Calmodulin-binding transcription activator 2 (CAMTA2) in Homo sapiens

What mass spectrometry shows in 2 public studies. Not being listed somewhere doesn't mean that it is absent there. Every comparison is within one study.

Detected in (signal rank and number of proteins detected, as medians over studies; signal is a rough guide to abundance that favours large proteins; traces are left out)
- medulloblastoma — no. 3400 of 8200 (1 study)
- medulloblastoma tumor — no. 3500 of 8300 (1 study)

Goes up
- H9 human embryonic stem cells differentiating into induced neurons by NGN2 induction | day 1 vs day 0 of neuronal differentiation | 4.6× (n=2)
- H9 human embryonic stem cells differentiating into induced neurons by NGN2 induction | day 2 vs day 0 of neuronal differentiation | 3.9× (n=2)
- H9 human embryonic stem cells differentiating into induced neurons by NGN2 induction | day 4 vs day 0 of neuronal differentiation | 1.5× (n=2)
- H9 human embryonic stem cells differentiating into induced neurons by NGN2 induction | day 12 vs day 0 of neuronal differentiation | 1.5× (n=2)